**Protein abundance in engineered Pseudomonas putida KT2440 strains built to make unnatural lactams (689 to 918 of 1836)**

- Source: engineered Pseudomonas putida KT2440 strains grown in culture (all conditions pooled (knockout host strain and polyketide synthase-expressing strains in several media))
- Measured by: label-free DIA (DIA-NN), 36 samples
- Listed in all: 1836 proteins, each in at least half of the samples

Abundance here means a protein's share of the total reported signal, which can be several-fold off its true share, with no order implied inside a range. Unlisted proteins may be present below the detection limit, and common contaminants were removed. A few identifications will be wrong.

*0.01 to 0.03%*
gene_name	protein_name
aceA	Isocitrate lyase
algB	Alginate biosynthesis transcriptional regulatory protein AlgB
algN	Sigma factor algU regulatory protein AlgN
amgK	N-acetylmuramate/N-acetylglucosamine kinase
arcD	Arginine/ornithine antiporter
argA	Amino-acid acetyltransferase
argF	Ornithine carbamoyltransferase
aroB	3-dehydroquinate synthase
aroE-1	Shikimate dehydrogenase (NADP(+))
aruG	Arginine N-succinyltransferase
aspA	Aspartate ammonia-lyase
astE	Succinylglutamate desuccinylase
betA	Oxygen-dependent choline dehydrogenase
bkdB	2-oxoisovalerate dehydrogenase, lipoamide acyltransferase component
cafA	Cytoplasmic axial filament protein
ccmE	Cytochrome c-type biogenesis protein CcmE
ccoO-1	Cytochrome c oxidase, cbb3-type, subunit II
cheA	Histidine kinase
cheB1	Protein-glutamate methylesterase/protein-glutamine glutaminase of group 1 operon
cheV-3	Chemotaxis protein CheV
cheZ	Protein phosphatase CheZ
crc	Catabolite repression control protein
cspD	Cold-shock protein CspD
csuC	Type 1 pili usher pathway chaperone CsuC
cti	Esterified fatty acid cis/trans isomerase
cysA	Sulfate/thiosulfate import ATP-binding protein CysA
cysG	Siroheme synthase
cysH	Phosphoadenosine phosphosulfate reductase
dnaX	DNA polymerase III, gamma and tau subunits
era	GTPase Era
fabA	3-hydroxydecanoyl-[acyl-carrier-protein] dehydratase
fabD	Malonyl CoA-acyl carrier protein transacylase
fabF	3-oxoacyl-[acyl-carrier-protein] synthase 2
fabZ	3-hydroxyacyl-[acyl-carrier-protein] dehydratase FabZ
fadA	3-ketoacyl-CoA thiolase
fadH	2,4-dienoyl-CoA reductase FadH
ffh	Signal recognition particle protein
fleN	Site-determining protein
folE1	GTP cyclohydrolase 1 1
gcvT	Aminomethyltransferase
glnD	Bifunctional uridylyltransferase/uridylyl-removing enzyme
glpE	Thiosulfate sulfurtransferase GlpE
gshA	Glutamate--cysteine ligase
gshB	Glutathione synthetase
hemC	Porphobilinogen deaminase
hemE	Uroporphyrinogen decarboxylase
hflX	GTPase HflX
hisB	Imidazoleglycerol-phosphate dehydratase
hldE	Bifunctional protein HldE
ihfA	Integration host factor subunit alpha
infA	Translation initiation factor IF-1
ispH	4-hydroxy-3-methylbut-2-enyl diphosphate reductase
katA	Catalase
kguK	2-ketogluconate kinase
ligA	DNA ligase
lipA	Lipoyl synthase
lipB	Octanoyltransferase
lolD	Lipoprotein-releasing system ATP-binding protein LolD
lpxA	Acyl-[acyl-carrier-protein]--UDP-N-acetylglucosamine O-acyltransferase
metF	Methylenetetrahydrofolate reductase
mmsA-1	Methylmalonate-semialdehyde dehydrogenase
mupP	N-acetylmuramic acid 6-phosphate phosphatase
murG	UDP-N-acetylglucosamine--N-acetylmuramyl-(pentapeptide) pyrophosphoryl-undecaprenol N-acetylglucosamine transferase
mutS	DNA mismatch repair protein MutS
mvaB	Hydroxymethylglutaryl-CoA lyase
nagZ	Beta-hexosaminidase
nrdB	Ribonucleoside-diphosphate reductase subunit beta
obg	GTPase Obg
parB	Probable chromosome-partitioning protein ParB
pcaD	3-oxoadipate enol-lactone hydrolase
pedE	Quinoprotein alcohol dehydrogenase PedE
pepP	Aminopeptidase P II
phaG	(R)-3-hydroxydecanoyl-ACP:CoA transacylase
phaJ1	Enoyl-CoA hydratase, R-specific
phoB	DNA-binding response regulator PhoB
phoQ	Histidine kinase
pip	Proline iminopeptidase
PP_0017	Transcriptional regulator MvaT, P16 subunit, putative
PP_0085	DUF883 domain-containing protein
PP_0088	Luciferase-like monooxygenase
PP_0112	ABC transporter, periplasmic binding protein, putative
PP_0154	Acetyl-CoA hydrolase/transferase family protein
PP_0166	HlyD family secretion protein
PP_0183	Glutathione S-transferase family protein
PP_0245	S1 RNA binding domain protein
PP_0354	CBS domain protein
PP_0357	ACT domain protein
PP_0411	General amino acid ABC transporter, ATP-binding protein
PP_0412	Polyamine ABC transporter, periplasmic polyamine-binding protein
PP_0428	HIT family protein
PP_0491	Formate dehydrogenase, cytochrome b556 subunit
PP_0614	N-carbamoyl-beta-alanine amidohydrolase, putative
PP_0619	Branched-chain amino acid ABC transporter, periplasmic amino acid-binding protein
PP_0693	Chromosome partitioning protein ParA
PP_0725	TPR domain protein
PP_0743	Conserved protein with NAD(P)-binding Rossmann-fold domain
PP_0888	Response regulator
PP_0893	ThiJ/PfpI family protein
PP_0949	Nucleotide-binding protein PP_0949
PP_0957	Arabinose 5-phosphate isomerase
PP_0982	Lipopolysaccharide export system permease protein LptF
PP_0998	DUF5064 domain-containing protein
PP_1016	Sugar ABC transporter, permease protein
PP_1060	Glutamate synthase, large subunit, putative
PP_1077	Cys-tRNA(Pro)/Cys-tRNA(Cys) deacylase
PP_1098	ATP-binding protein, Mrp/Nbp35 family
PP_1099	Cold-shock domain family protein
PP_1113	Pyridoxal-phosphate dependent enzyme family protein
PP_1131	Outer membrane lipoprotein, putative
PP_1134	FAD-dependent protein C-terminal domain-containing protein
PP_1184	Dienelactone hydrolase family protein
PP_1190	DUF1456 family protein
PP_1214	Probable transcriptional regulatory protein PP_1214
PP_1230	DUF945 domain-containing protein
PP_1302	GTP cyclohydrolase 1 type 2 homolog
PP_1309	Z-ring associated protein G
PP_1322	Lipoprotein, putative
PP_1358	Heme iron utilization protein
PP_1392	NAD-binding protein, putative
PP_1412	Enoyl-CoA hydratase/isomerase family protein
PP_1423	tRNA-modifying protein YgfZ
PP_1476	YaeQ family protein
PP_1488	Methyl-accepting chemotaxis transducer
PP_1494	Response regulator/GGDEF domain protein
PP_1598	Zinc metalloprotease
PP_1646	Thioredoxin, putative
PP_1686	Glutathione peroxidase
PP_1721	Hydrolase, haloacid dehalogenase-like family
PP_1756	DUF2059 domain-containing protein
PP_2021	L-alpha-hydroxyglutaric acid gamma-lactonase
PP_2059	UPF0337 protein PP_2059
PP_2099	DUF469 domain-containing protein
PP_2240	ABC efflux transporter, permease/ATP-binding protein, putative
PP_2298	DNA repair ATPase
PP_2305	PNPLA domain-containing protein
PP_2364	Peptidase M14 domain-containing protein
PP_2370	DUF934 domain-containing protein
PP_2448	Gamma-glutamylputrescine oxidase
PP_2488	Succinic-semialdehyde dehydrogenase, putative
PP_2687	DUF403 domain-containing protein
PP_2932	Amidase family protein
PP_3019	Carbon-nitrogen hydrolase family protein
PP_3100	Type VI secretion protein
PP_3384	Gluconate 2-dehydrogenase gamma subunit
PP_3415	Transcriptional regulator, LacI family
PP_3420	Histidine kinase
PP_3530	S-ureidoglycine aminohydrolase
PP_3547	Oxidoreductase, short chain dehydrogenase/reductase family
PP_3558	Amino acid transporter, periplasmic amino acid-binding protein, putative
PP_3620	Cofactor of beta-methylthiolation of ribosomal protein S12
PP_3649	Transcriptional regulator, GntR family
PP_3680	OLD protein-like TOPRIM domain-containing protein
PP_3738	Transcriptional regulator VanR, putative
PP_3742	Glutathione S-transferase family protein
PP_3783	Syringomycin biosynthesis enzyme 2
PP_3784	Conserved domain protein
PP_4032	Outer membrane lipoprotein Blc, putative
PP_4059	Trehalose synthase, putative
PP_4067	Acetyl-CoA carboxylase, biotin carboxylase, putative
PP_4259	Iron-sulfur cluster-binding protein
PP_4305	Periplasmic thiosulfate-binding protein
PP_4319	Lipoprotein
PP_4379	3-oxoacyl-(Acyl-carrier-protein) synthase III
PP_4504	LTXXQ domain protein
PP_4517	YecA family protein
PP_4554	Activator of Hsp90 ATPase homologue 1/2-like C-terminal domain-containing protein
PP_4573	ATPase, AAA family
PP_4588	Nitroreductase family protein
PP_4620	Fumarylacetoacetase
PP_4707	OsmY-related protein
PP_4720	RNA binding protein
PP_4760	Alcohol dehydrogenase, zinc-containing
PP_4789	Metal ion transporter, putative
PP_4817	MaoC domain protein
PP_4834	SPFH domain/Band 7 family protein
PP_4856	Bacterioferritin, putative
PP_4862	Oxidoreductase, short chain dehydrogenase/reductase family
PP_4870	Azurin
PP_4906	HDOD domain-containing protein
PP_4919	MutT/nudix family protein
PP_4931	FAD dependent oxidoreductase domain-containing protein
PP_4937	Toluene tolerance protein
PP_4969	DUF1090 domain-containing protein
PP_5024	Amino acid ABC transporter, periplasmic amino acid-binding protein
PP_5039	DUF924 domain-containing protein
PP_5055	Rhodanese domain protein
PP_5112	Zinc protease, putative
PP_5153	Fumarylacetoacetate hydrolase family protein
PP_5295	YicC family protein
PP_5309	Transcriptional regulator, LysR family
PP_5311	Signal transduction protein
PP_5332	Putative glucose-6-phosphate 1-epimerase
PP_5353	Tim44-like domain-containing protein
PP_5392	Beta-propeller fold lactonase family protein
pqqC	Pyrroloquinoline-quinone synthase
prmB	50S ribosomal protein L3 glutamine methyltransferase
prpD	2-methylcitrate dehydratase
pta	Phosphate acetyltransferase
ptxS	HTH-type transcriptional regulator PtxS
purU-2	Formyltetrahydrofolate deformylase
pyrR	Transcriptional regulator PyrR
rbfA	Ribosome-binding factor A
rhdA-2	Sulfurtransferase
rimO	Ribosomal protein uS12 methylthiotransferase RimO
rmlD	dTDP-4-dehydrorhamnose reductase
rpe	Ribulose-phosphate 3-epimerase
rpiA	Ribose-5-phosphate isomerase A
rpmD	Large ribosomal subunit protein uL30
rpoS	RNA polymerase sigma factor RpoS
rpsR	Small ribosomal subunit protein bS18
rsgA	Small ribosomal subunit biogenesis GTPase RsgA
rsmI	Ribosomal RNA small subunit methyltransferase I
selD	Selenide, water dikinase
slyD	Peptidyl-prolyl cis-trans isomerase
tesB	Acyl-CoA thioesterase II
tgt	Queuine tRNA-ribosyltransferase
thrB	Homoserine kinase
tolQ	Biopolymer transport protein TolQ
trmA	tRNA/tmRNA (uracil-C(5))-methyltransferase
trpG	Anthranilate synthase, component II
trx-1	Thioredoxin
ttgA	Probable efflux pump periplasmic linker TtgA
ttgB	Probable efflux pump membrane transporter TtgB
ubiG	Ubiquinone biosynthesis O-methyltransferase
ureE	Urease accessory protein UreE
uvrB	UvrABC system protein B
xdhB	Xanthine dehydrogenase, XdhB subunit
xpt	Xanthine phosphoribosyltransferase
ycgR	Flagellar brake protein YcgR
zapE	Cell division protein ZapE